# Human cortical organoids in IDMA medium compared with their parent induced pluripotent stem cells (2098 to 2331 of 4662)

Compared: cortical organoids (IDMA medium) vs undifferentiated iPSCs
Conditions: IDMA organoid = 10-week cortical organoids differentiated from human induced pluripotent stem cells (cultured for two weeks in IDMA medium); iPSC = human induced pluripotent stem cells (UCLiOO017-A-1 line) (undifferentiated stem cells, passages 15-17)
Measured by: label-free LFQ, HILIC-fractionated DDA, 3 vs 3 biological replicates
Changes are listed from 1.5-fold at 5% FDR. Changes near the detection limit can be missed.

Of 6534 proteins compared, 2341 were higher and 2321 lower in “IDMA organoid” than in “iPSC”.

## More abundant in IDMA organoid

| gene | protein | fold change | same direction in |
| --- | --- | --- | --- |
| PRKAB2 | 5'-AMP-activated protein kinase subunit beta-2 | 3.9× | 3/3 |
| STARD3NL | STARD3 N-terminal-like protein | 3.9× | 3/3 |
| NDUFV1 | NADH dehydrogenase [ubiquinone] flavoprotein 1, mitochondrial | 3.9× | 3/3 |
| SLC27A1 | Long-chain fatty acid transport protein 1 | 3.9× | 3/3 |
| CAPN5 | Calpain-5 | 3.8× | 3/3 |
| DCTN1 | Dynactin subunit 1 | 3.8× | 3/3 |
| RABGAP1L | Rab GTPase-activating protein 1-like | 3.8× | 3/3 |
| KHDRBS3 | KH domain-containing, RNA-binding, signal transduction-associated protein 3 | 3.8× | 3/3 |
| PRXL2A | Peroxiredoxin-like 2A | 3.8× | 3/3 |
| STMN1 | Stathmin | 3.8× | 3/3 |
| ZFPL1 | Zinc finger protein-like 1 | 3.8× | 3/3 |
| SNRPD1 | Small nuclear ribonucleoprotein Sm D1 | 3.8× | 3/3 |
| PPP3R1 | Calcineurin subunit B type 1 | 3.8× | 3/3 |
| ACTR1B | Beta-centractin | 3.8× | 3/3 |
| PAFAH1B1 | Platelet-activating factor acetylhydrolase IB subunit beta | 3.8× | 3/3 |
| CAT | Catalase | 3.8× | 3/3 |
| ANKRD50 | Ankyrin repeat domain-containing protein 50 | 3.8× | 3/3 |
| MECR | Enoyl-[acyl-carrier-protein] reductase, mitochondrial | 3.7× | 3/3 |
| UBXN6 | UBX domain-containing protein 6 | 3.7× | 3/3 |
| RAB24 | Ras-related protein Rab-24 | 3.7× | 3/3 |
| HABP4 | Intracellular hyaluronan-binding protein 4 | 3.7× | 3/3 |
| SNX30 | Sorting nexin-30 | 3.7× | 3/3 |
| NDRG3 | Protein NDRG3 | 3.7× | 3/3 |
| ATP6V1D | V-type proton ATPase subunit D | 3.7× | 3/3 |
| C11orf68 | UPF0696 protein C11orf68 | 3.7× | 3/3 |
| UBXN2B | UBX domain-containing protein 2B | 3.6× | 3/3 |
| WIPI2 | WD repeat domain phosphoinositide-interacting protein 2 | 3.6× | 3/3 |
| ASAP1 | Arf-GAP with SH3 domain, ANK repeat and PH domain-containing protein 1 | 3.6× | 3/3 |
| NR2C2 | Nuclear receptor subfamily 2 group C member 2 | 3.6× | 3/3 |
| PAK2 | Serine/threonine-protein kinase PAK 2 | 3.6× | 3/3 |
| CLTC | Clathrin heavy chain 1 | 3.6× | 3/3 |
| GABARAPL2 | Gamma-aminobutyric acid receptor-associated protein-like 2 | 3.6× | 3/3 |
| NDUFA12 | NADH dehydrogenase [ubiquinone] 1 alpha subcomplex subunit 12 | 3.6× | 3/3 |
| PCYOX1 | Prenylcysteine oxidase 1 | 3.6× | 3/3 |
| PPP2R5C | Serine/threonine-protein phosphatase 2A 56 kDa regulatory subunit gamma isoform | 3.6× | 3/3 |
| CAMLG | Guided entry of tail-anchored proteins factor CAMLG | 3.6× | 3/3 |
| REEP5 | Receptor expression-enhancing protein 5 | 3.6× | 3/3 |
| PBX1 | Pre-B-cell leukemia transcription factor 1 | 3.6× | 3/3 |
| MTMR1 | Phosphatidylinositol-3-phosphate phosphatase MTMR1 | 3.6× | 3/3 |
| PCMT1 | Protein-L-isoaspartate(D-aspartate) O-methyltransferase | 3.6× | 3/3 |
| NECTIN1 | Nectin-1 | 3.6× | 3/3 |
| COTL1 | Coactosin-like protein | 3.6× | 3/3 |
| AP2A1 | AP-2 complex subunit alpha-1 | 3.6× | 3/3 |
| TMEM192 | Transmembrane protein 192 | 3.5× | 3/3 |
| DYNC1LI2 | Cytoplasmic dynein 1 light intermediate chain 2 | 3.5× | 3/3 |
| RAB2A | Ras-related protein Rab-2A | 3.5× | 3/3 |
| TUBB4B | Tubulin beta-4B chain | 3.5× | 3/3 |
| CCDC22 | Coiled-coil domain-containing protein 22 | 3.5× | 3/3 |
| CDK16 | Cyclin-dependent kinase 16 | 3.5× | 3/3 |
| SERINC1 | Serine incorporator 1 | 3.5× | 3/3 |
| CMPK1 | UMP-CMP kinase | 3.5× | 3/3 |
| AP2S1 | AP-2 complex subunit sigma | 3.5× | 3/3 |
| RALGAPB | Ral GTPase-activating protein subunit beta | 3.5× | 3/3 |
| GOT2 | Aspartate aminotransferase, mitochondrial | 3.5× | 3/3 |
| ATP6V0D1 | V-type proton ATPase subunit d 1 | 3.5× | 3/3 |
| RAB1A | Ras-related protein Rab-1A | 3.5× | 3/3 |
| OPA1 | Dynamin-like GTPase OPA1, mitochondrial | 3.5× | 3/3 |
| FAM107B | Protein FAM107B | 3.5× | 3/3 |

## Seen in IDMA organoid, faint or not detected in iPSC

| gene name | description | replicates detected |
| --- | --- | --- |
| SLC25A23 | Mitochondrial adenyl nucleotide antiporter SLC25A23 | 3/3 |
| GRIN2B | Glutamate receptor ionotropic, NMDA 2B | 3/3 |
| RALGPS1 | Ras-specific guanine nucleotide-releasing factor RalGPS1 | 3/3 |
| RGS12 | Regulator of G-protein signaling 12 | 3/3 |
| SHF | Src homology 2 domain containing F | 3/3 |
| TRAF3 | TNF receptor-associated factor 3 | 3/3 |
| RAB11FIP2 | Rab11 family-interacting protein 2 | 3/3 |
| TPPP3 | Tubulin polymerization-promoting protein family member 3 | 3/3 |
| FERRY3 | Ferry endosomal RAB5 effector complex subunit 3 | 3/3 |
| CCM2 | Cerebral cavernous malformations 2 protein | 3/3 |
| SULF2 | Extracellular sulfatase Sulf-2 | 3/3 |
| CYP4X1 | Cytochrome P450 4X1 | 3/3 |
| SELENOM | Selenoprotein M | 3/3 |
| CDKN2D | Cyclin-dependent kinase 4 inhibitor D | 3/3 |
| SLC25A27 | Mitochondrial uncoupling protein 4 | 3/3 |
| RALYL | RALY RNA binding protein like | 3/3 |
| NECAB2 | N-terminal EF-hand calcium-binding protein 2 | 3/3 |
| PRDM8 | PR domain zinc finger protein 8 | 3/3 |
| AGO4 | Protein argonaute-4 | 3/3 |
| BARGIN | Bargin | 3/3 |
| RASA4/RASA4B | Ras GTPase-activating protein 4 | 3/3 |
| PHAF1 | Phagosome assembly factor 1 | 3/3 |
| ST3GAL1 | CMP-N-acetylneuraminate-beta-galactosamide-alpha-2,3-sialyltransferase 1 | 3/3 |
| KIAA1549L | UPF0606 protein KIAA1549L | 3/3 |
| ACADS | Short-chain specific acyl-CoA dehydrogenase, mitochondrial | 3/3 |
| FHIP2B | FHF complex subunit HOOK-interacting protein 2B | 3/3 |
| SLITRK5 | SLIT and NTRK-like protein 5 | 3/3 |
| ELMO1 | Engulfment and cell motility protein 1 | 3/3 |
| BACE1 | Beta-secretase 1 | 3/3 |
| CDKL5 | Cyclin-dependent kinase-like 5 | 3/3 |
| FHOD3 | FH1/FH2 domain-containing protein 3 | 3/3 |
| GRM7 | Metabotropic glutamate receptor 7 | 3/3 |
| SPRYD7 | SPRY domain-containing protein 7 | 3/3 |
| GALNT17 | Polypeptide N-acetylgalactosaminyltransferase 17 | 3/3 |
| MAP7D2 | MAP7 domain-containing protein 2 | 3/3 |
| SDK1 | Protein sidekick-1 | 3/3 |
| NDUFA3 | NADH dehydrogenase [ubiquinone] 1 alpha subcomplex subunit 3 | 3/3 |
| PCDH8 | Protocadherin-8 | 3/3 |
| HACD2 | Very-long-chain (3R)-3-hydroxyacyl-CoA dehydratase 2 | 3/3 |
| INPP1 | Inositol polyphosphate 1-phosphatase | 3/3 |
| APC2 | Adenomatous polyposis coli protein 2 | 3/3 |
| BACH2 | Transcription regulator protein BACH2 | 3/3 |
| MATCAP1 | Microtubule-associated tyrosine carboxypeptidase 1 | 3/3 |
| CRYAB | Alpha-crystallin B chain | 3/3 |
| NUDT19 | Acyl-coenzyme A diphosphatase NUDT19 | 3/3 |
| RTN4RL2 | Reticulon-4 receptor-like 2 | 3/3 |
| CPNE7 | Copine-7 | 3/3 |
| RPS6KA5 | Ribosomal protein S6 kinase alpha-5 | 3/3 |
| PCSK2 | Neuroendocrine convertase 2 | 3/3 |
| YOD1 | Ubiquitin thioesterase OTU1 | 3/3 |
| PCSK1N | ProSAAS | 3/3 |
| SLC16A3 | Monocarboxylate transporter 4 | 3/3 |
| VPS28 | Vacuolar protein sorting-associated protein 28 homolog | 3/3 |
| CDH6 | Cadherin-6 | 3/3 |
| PORCN | Protein-serine O-palmitoleoyltransferase porcupine | 3/3 |
| ZBTB18 | Zinc finger and BTB domain-containing protein 18 | 3/3 |
| LETMD1 | LETM1 domain-containing protein 1 | 3/3 |
| CNTN3 | Contactin-3 | 3/3 |
| TRAPPC5 | Trafficking protein particle complex subunit 5 | 3/3 |

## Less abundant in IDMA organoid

| gene | protein | fold change | same direction in |
| --- | --- | --- | --- |
| PAK4 | Serine/threonine-protein kinase PAK 4 | 4× | 3/3 |
| CLIC1 | Chloride intracellular channel protein 1 | 4× | 3/3 |
| TXLNA | Alpha-taxilin | 4× | 3/3 |
| NUB1 | NEDD8 ultimate buster 1 | 4× | 2/2 |
| SCAF8 | SR-related and CTD-associated factor 8 | 4× | 3/3 |
| MLH1 | DNA mismatch repair protein Mlh1 | 3.9× | 3/3 |
| DHX36 | ATP-dependent DNA/RNA helicase DHX36 | 3.9× | 3/3 |
| STAT5B | Signal transducer and activator of transcription 5B | 3.9× | 3/3 |
| TUT7 | Terminal uridylyltransferase 7 | 3.9× | 3/3 |
| SERF2 | Small EDRK-rich factor 2 | 3.8× | 3/3 |
| PRMT3 | Protein arginine N-methyltransferase 3 | 3.8× | 2/2 |
| RSU1 | Ras suppressor protein 1 | 3.8× | 3/3 |
| CDK2AP1 | Cyclin-dependent kinase 2-associated protein 1 | 3.8× | 3/3 |
| URI1 | Unconventional prefoldin RPB5 interactor 1 | 3.8× | 3/3 |
| UBR7 | Putative E3 ubiquitin-protein ligase UBR7 | 3.8× | 3/3 |
| ZNF787 | Zinc finger protein 787 | 3.8× | 3/3 |
| CDC23 | Cell division cycle protein 23 homolog | 3.8× | 3/3 |
| PSMD5 | 26S proteasome non-ATPase regulatory subunit 5 | 3.8× | 3/3 |
| CDC40 | Pre-mRNA-processing factor 17 | 3.8× | 3/3 |
| THUMPD3 | tRNA (guanine(6)-N(2))-methyltransferase THUMP3 | 3.8× | 3/3 |
| RPL18 | Large ribosomal subunit protein eL18 | 3.8× | 3/3 |
| SEC23IP | SEC23-interacting protein | 3.8× | 3/3 |
| EPB41 | Protein 4.1 | 3.7× | 3/3 |
| THOC5 | THO complex subunit 5 | 3.7× | 3/3 |
| EED | Polycomb protein EED | 3.7× | 3/3 |
| SMARCAD1 | SWI/SNF-related matrix-associated actin-dependent regulator of chromatin subfamily A containing DEAD/H box 1 | 3.7× | 3/3 |
| HLA-A | HLA class I histocompatibility antigen, A alpha chain | 3.7× | 3/3 |
| RPL17 | Large ribosomal subunit protein uL22 | 3.7× | 3/3 |
| AKAP12 | A-kinase anchor protein 12 | 3.7× | 3/3 |
| TMEM41B | Transmembrane protein 41B | 3.7× | 3/3 |
| SMAD5 | Mothers against decapentaplegic homolog 5 | 3.7× | 2/2 |
| ARID4B | AT-rich interactive domain-containing protein 4B | 3.7× | 3/3 |
| THOC7 | THO complex subunit 7 | 3.7× | 3/3 |
| DNAJB12 | DnaJ homolog subfamily B member 12 | 3.7× | 3/3 |
| ZC3H14 | Zinc finger CCCH domain-containing protein 14 | 3.7× | 3/3 |
| GTF3C1 | General transcription factor 3C polypeptide 1 | 3.7× | 3/3 |
| NIPBL | Nipped-B-like protein | 3.6× | 3/3 |
| SMNDC1 | Survival of motor neuron-related-splicing factor 30 | 3.6× | 3/3 |
| GTF2E1 | General transcription factor IIE subunit 1 | 3.6× | 3/3 |
| EIF4B | Eukaryotic translation initiation factor 4B | 3.6× | 3/3 |
| RPS25 | Small ribosomal subunit protein eS25 | 3.6× | 3/3 |
| NACC1 | Nucleus accumbens-associated protein 1 | 3.6× | 3/3 |
| SFSWAP | Splicing factor, suppressor of white-apricot homolog | 3.6× | 3/3 |
| SUPT6H | Transcription elongation factor SPT6 | 3.6× | 3/3 |
| RRP9 | U3 small nucleolar RNA-interacting protein 2 | 3.6× | 3/3 |
| SND1 | Staphylococcal nuclease domain-containing protein 1 | 3.6× | 3/3 |
| DOCK1 | Dedicator of cytokinesis protein 1 | 3.6× | 3/3 |
| SOX2 | Transcription factor SOX-2 | 3.6× | 3/3 |
| LEO1 | RNA polymerase-associated protein LEO1 | 3.6× | 3/3 |
| ASCC2 | Activating signal cointegrator 1 complex subunit 2 | 3.6× | 3/3 |
| CCNT1 | Cyclin-T1 | 3.6× | 2/2 |
| RPAP1 | RNA polymerase II-associated protein 1 | 3.6× | 3/3 |
| NUP43 | Nucleoporin Nup43 | 3.6× | 3/3 |
| INTS3 | Integrator complex subunit 3 | 3.6× | 3/3 |
| SUPT16H | FACT complex subunit SPT16 | 3.6× | 3/3 |
| NUP153 | Nuclear pore complex protein Nup153 | 3.6× | 3/3 |
| PCNP | PEST proteolytic signal-containing nuclear protein | 3.6× | 3/3 |
| ANKRD17 | Ankyrin repeat domain-containing protein 17 | 3.5× | 3/3 |
| NUP98 | Nuclear pore complex protein Nup98-Nup96 | 3.5× | 3/3 |

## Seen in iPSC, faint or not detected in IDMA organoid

| gene | protein | replicates detected |
| --- | --- | --- |
| MLLT10 | Protein AF-10 | 3/3 |
| MYLK | Myosin light chain kinase, smooth muscle | 3/3 |
| MYO5C | Unconventional myosin-Vc | 3/3 |
| ZNF691 | Zinc finger protein 691 | 3/3 |
| ATXN7L3B | Ataxin-7-like protein 3B | 3/3 |
| TSEN2 | tRNA-splicing endonuclease subunit Sen2 | 3/3 |
| LCP1 | Plastin-2 | 3/3 |
| KIRREL1 | Kin of IRRE-like protein 1 | 3/3 |
| DGCR8 | Microprocessor complex subunit DGCR8 | 3/3 |
| CRIPTO/CRIPTO3 | Protein Cripto | 3/3 |
| PRC1 | Protein regulator of cytokinesis 1 | 3/3 |
| ARHGAP19 | Rho GTPase-activating protein 19 | 3/3 |
| ASNSD1 |  | 3/3 |
| FOXP4 | Forkhead box protein P4 | 3/3 |
| SZRD1 | SUZ RNA-binding domain-containing | 3/3 |
| PDLIM2 | PDZ and LIM domain protein 2 | 3/3 |
| RAPGEF6 | Rap guanine nucleotide exchange factor 6 | 3/3 |
| ZNF280D | Zinc finger protein 280D | 3/3 |
| PSEN1 | Presenilin-1 | 3/3 |
| SS18 | Protein SSXT | 3/3 |
| PAGR1 | PAXIP1-associated glutamate-rich protein 1 | 3/3 |
| UGT3A2 | UDP-glucuronosyltransferase 3A2 | 3/3 |
| GPBP1 | Vasculin | 3/3 |
| PHACTR2 | Phosphatase and actin regulator 2 | 3/3 |
| SOX13 | Transcription factor SOX-13 | 3/3 |
| CCN1 | CCN family member 1 | 3/3 |
| HIRA | Protein HIRA | 3/3 |
| SNX33 | Sorting nexin-33 | 3/3 |
| RPP21 | Ribonuclease P protein subunit p21 | 3/3 |
| ERF | ETS domain-containing transcription factor ERF | 3/3 |
| C1orf50 | Uncharacterized protein C1orf50 | 3/3 |
| ZIC2 | Zinc finger protein ZIC 2 | 3/3 |
| PCLAF | PCNA-associated factor | 3/3 |
| PEAK1 | Inactive tyrosine-protein kinase PEAK1 | 3/3 |
| TTI2 | TELO2-interacting protein 2 | 3/3 |
| HMGXB4 | HMG domain-containing protein 4 | 3/3 |
| THADA | tRNA (32-2'-O)-methyltransferase regulator THADA | 3/3 |
| NAT1 | Arylamine N-acetyltransferase 1 | 3/3 |
| GJC1 | Gap junction gamma-1 protein | 3/3 |
| RBM47 | RNA-binding protein 47 | 3/3 |
| NSRP1 | Nuclear speckle splicing regulatory protein 1 | 3/3 |
| SDC4 | Syndecan-4 | 3/3 |
| NPEPL1 | Probable aminopeptidase NPEPL1 | 3/3 |
| KANSL1 | KAT8 regulatory NSL complex subunit 1 | 3/3 |
| ZFYVE21 | Zinc finger FYVE domain-containing protein 21 | 3/3 |
| ASF1B | Histone chaperone ASF1B | 3/3 |
| TRO | Trophinin | 3/3 |
| WWC2 | Protein WWC2 | 3/3 |
| ZNF592 | Zinc finger protein 592 | 3/3 |
| CNOT6L | CCR4-NOT transcription complex subunit 6-like | 3/3 |
| PPP4R3B | Serine/threonine-protein phosphatase 4 regulatory subunit 3B | 3/3 |
| R3HCC1L | Coiled-coil domain-containing protein R3HCC1L | 3/3 |
| ZDHHC13 | Palmitoyltransferase ZDHHC13 | 3/3 |
| CPXM1 | Probable carboxypeptidase X1 | 3/3 |
| TSPYL1 | Testis-specific Y-encoded-like protein 1 | 3/3 |
| CEP55 | Centrosomal protein of 55 kDa | 3/3 |
| STXBP4 | Syntaxin-binding protein 4 | 3/3 |
| IMPA2 | Inositol monophosphatase 2 | 3/3 |